PLA2G15 – Uncharacterized protein in Gallus gallus

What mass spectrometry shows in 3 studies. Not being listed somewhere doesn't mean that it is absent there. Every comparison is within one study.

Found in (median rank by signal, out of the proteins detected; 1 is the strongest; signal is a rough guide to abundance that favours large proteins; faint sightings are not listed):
• midbrain	no. 3000 of 5800 (1 study)

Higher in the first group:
• chondrogenic micromass cultures from chicken embryonic limb bud chondroprogenitor cells | day 6 vs day 1 of chondrogenic culture | 2.1× (n=3)

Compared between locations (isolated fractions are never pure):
• Gallus gallus embryo cells | migrasomes (collagen) vs cell body | 2.3× higher (n=3)
• Gallus gallus embryo cells | migrasomes (trypsin) vs cell body | 2× higher (n=2)